**Wnk4 (Serine/threonine-protein kinase WNK4), Mus musculus**

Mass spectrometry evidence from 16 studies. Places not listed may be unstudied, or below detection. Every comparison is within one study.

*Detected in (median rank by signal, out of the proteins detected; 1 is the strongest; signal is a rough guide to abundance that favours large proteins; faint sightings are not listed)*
- lens fiber cells | rank 1400 of 2400 (1 study)
- cortical GFP-negative cells | rank 2300 of 3200 (1 study)
- iKras PDAC cells | rank 3400 of 5100 (1 study)
- testis | rank 4400 of 8400 (3 studies, 4200 to 5200)
- kidney tubules | rank 3800 of 5600 (1 study)
- kidney | rank 5200 of 8200 (2 studies, 3400 to 7000)
- MIN6 cells | rank 5400 of 8300 (1 study)

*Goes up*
- kidney of C57BL/6J mice; 4 weeks vs 1 week of age: 2.4-fold (n=10)
- kidney of male mice; ischemia-reperfusion injury vs sham, both on control diet: 1.5-fold (n=3)

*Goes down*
- allograft tumors of mouse melanoma cells grown in C57BL/6 mice; Ndufs4 knockout vs non-targeting control: 1.7-fold (n=4)

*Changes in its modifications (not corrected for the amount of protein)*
- S1014 phosphorylation (Q80UE6): mouse 3T3-L1 adipocytes differentiated in culture; dexamethasone vs untreated, both insulin-stimulated: 2.8-fold higher (n=4)
- S1014 phosphorylation (Q80UE6): mouse 3T3-L1 adipocytes differentiated in culture; TNF vs untreated, both insulin-stimulated: 1.5-fold lower (n=4)
- S1014 phosphorylation (Q80UE6): mouse 3T3-L1 adipocytes differentiated in culture; dexamethasone vs untreated, both unstimulated: 2.5-fold higher (n=4)
- S1014 phosphorylation (Q80UE6): mouse 3T3-L1 adipocytes differentiated in culture; TNF vs untreated, both unstimulated: 1.8-fold lower (n=4)
- S1014 phosphorylation (Q80UE6): mouse NMuMG mammary epithelial cells stably expressing the indicated construct; Fgfr2 lacking exon 18 overexpression vs GFP: quantified only in GFP control (n=4)
- S1052 phosphorylation (Q80UE6): mouse 3T3-L1 adipocytes differentiated in culture; chronic insulin vs untreated, both insulin-stimulated: 1.9-fold higher (n=4)
- S1052 phosphorylation (Q80UE6): mouse 3T3-L1 adipocytes differentiated in culture; dexamethasone vs untreated, both insulin-stimulated: 2.7-fold higher (n=4)
- S1052 phosphorylation (Q80UE6): mouse 3T3-L1 adipocytes differentiated in culture; dexamethasone vs untreated, both unstimulated: 2.3-fold higher (n=4)
- S1196 phosphorylation (Q80UE6): mouse 3T3-L1 adipocytes differentiated in culture; chronic insulin vs untreated, both insulin-stimulated: 1.6-fold lower (n=4)
- S1196 phosphorylation (Q80UE6): mouse 3T3-L1 adipocytes differentiated in culture; dexamethasone vs untreated, both insulin-stimulated: 2-fold higher (n=4)
- S1196 phosphorylation (Q80UE6): mouse 3T3-L1 adipocytes differentiated in culture; dexamethasone vs untreated, both unstimulated: 2.5-fold higher (n=4)
- S128 phosphorylation (Q80UE6): mouse 3T3-L1 adipocytes differentiated in culture; dexamethasone vs untreated, both insulin-stimulated: 3.8-fold higher (n=4)
- S128 phosphorylation (Q80UE6): mouse 3T3-L1 adipocytes differentiated in culture; dexamethasone vs untreated, both unstimulated: 2.2-fold higher (n=4)
- S676 phosphorylation (Q80UE6): 3T3-L1 adipocytes differentiated in culture from fibroblasts; insulin stimulation vs no insulin, both untreated: quantified only in control insulin (n=4)
- S676 phosphorylation (Q80UE6): mouse 3T3-L1 adipocytes differentiated in culture; insulin (100 nM, 10 min) vs no insulin, in control cells: 7.4-fold higher (n=6)
- S676 phosphorylation (Q80UE6): mouse 3T3-L1 adipocytes differentiated in culture; insulin (100 nM, 10 min) vs no insulin, in chronic insulin-treated cells: 2.6-fold higher (n=4)
- S676 phosphorylation (Q80UE6): mouse 3T3-L1 adipocytes differentiated in culture; insulin (100 nM, 10 min) vs no insulin, in dexamethasone-treated cells: 17-fold higher (n=4)
- S676 phosphorylation (Q80UE6): mouse 3T3-L1 adipocytes differentiated in culture; insulin (100 nM, 10 min) vs no insulin, in TNF-treated cells: 2.7-fold higher (n=4); this study has 5 more such comparisons
- S783 phosphorylation (Q80UE6): mouse 3T3-L1 adipocytes differentiated in culture; dexamethasone vs untreated, both insulin-stimulated: 2.5-fold higher (n=4)
- S783 phosphorylation (Q80UE6): mouse 3T3-L1 adipocytes differentiated in culture; TNF vs untreated, both insulin-stimulated: 1.7-fold lower (n=4)
- S783 phosphorylation (Q80UE6): mouse 3T3-L1 adipocytes differentiated in culture; dexamethasone vs untreated, both unstimulated: 2.4-fold higher (n=4)
- S783 phosphorylation (Q80UE6): mouse 3T3-L1 adipocytes differentiated in culture; TNF vs untreated, both unstimulated: 1.9-fold lower (n=4)